## TRN1, Transportin-1 in Oryza sativa

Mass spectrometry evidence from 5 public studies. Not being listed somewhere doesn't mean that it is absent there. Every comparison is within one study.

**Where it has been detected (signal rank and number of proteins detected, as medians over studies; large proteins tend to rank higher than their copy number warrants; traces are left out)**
seedling — #1400 of 4200 (1 study)
seed — #1700 of 6000 (1 study)
leaf — #2400 of 7500 (3 studies, 2200 to 2600)
shoot (Oryza sativa with Rhizoctonia solani) — #2000 of 4300 (1 study)
shoot — #2100 of 4300 (1 study)